## Whole-brain proteome of adult mice given lipopolysaccharide compared with vehicle

Adult mice were treated with bacterial lipopolysaccharide (LPS) or vehicle, and their whole brains were analysed by label-free diaPASEF proteomics. LPS, from the outer membrane of Gram-negative bacteria, activates TLR4-driven innate immune signalling and is a standard way to induce systemic and brain inflammation.

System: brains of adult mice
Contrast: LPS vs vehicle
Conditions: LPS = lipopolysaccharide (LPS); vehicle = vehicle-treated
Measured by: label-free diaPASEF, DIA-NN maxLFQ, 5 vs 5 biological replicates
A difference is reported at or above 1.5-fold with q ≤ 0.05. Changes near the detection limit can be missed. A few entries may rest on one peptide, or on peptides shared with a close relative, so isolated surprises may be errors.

Of 6590 proteins compared, 21 were higher and none lower in “LPS” than in “vehicle”.

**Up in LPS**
Hp (Haptoglobin); 7.2-fold, q=0.0006
Gbp5 (Guanylate-binding protein 5); 6.3-fold, q=0.0009
Serpina3n (Serine protease inhibitor A3N); 6-fold, q=0.0001
S100a9 (Protein S100-A9); 5.4-fold, q=0.04
Cd14 (Monocyte differentiation antigen CD14); 4.4-fold, q=0.04
Orm2/Orm1 (Alpha-1-acid glycoprotein 2); 4.3-fold, q=0.03
Ifit1 (Antiviral innate immune response effector IFIT1); 4-fold, q=0.02
Serpina3m/Serpina3n (Serine protease inhibitor A3M); 3.9-fold, q=0.0009
Orm1 (Alpha-1-acid glycoprotein 1); 3.9-fold, q=0.02
Gbp2 (Guanylate-binding protein 2); 3.7-fold, q=0.0004
Lgals3bp (Galectin-3-binding protein); 3.5-fold, q=0.003
Hpx (Hemopexin); 3.2-fold, q=0.0004
Ctsc (Dipeptidyl peptidase 1); 2.9-fold, q=0.04
B2m (Beta-2-microglobulin); 2.1-fold, q=0.02
Csf1r (Macrophage colony-stimulating factor 1 receptor); 2.1-fold, q=0.0004
Pycard (Apoptosis-associated speck-like protein containing a CARD); 1.9-fold, q=0.009
Ctss (Cathepsin S); 1.9-fold, q=0.02
Itgam (Integrin alpha-M); 1.7-fold, q=0.04
Stat1 (Signal transducer and activator of transcription 1); 1.6-fold, q=0.03
Cp (Ceruloplasmin); 1.6-fold, q=0.02
Tgm2 (Protein-glutamine gamma-glutamyltransferase 2); 1.6-fold, q=0.01

The proteins that rise share an innate immune theme. They include interferon-stimulated GBP2, GBP5, IFIT1 and STAT1, myeloid and microglial markers CD14, CSF1R, integrin alpha-M and cathepsin S, and the neutrophil protein S100A9. Haptoglobin, orosomucoids, hemopexin and ceruloplasmin are liver-made plasma acute-phase proteins, so their increase in brain may partly come from blood within the tissue.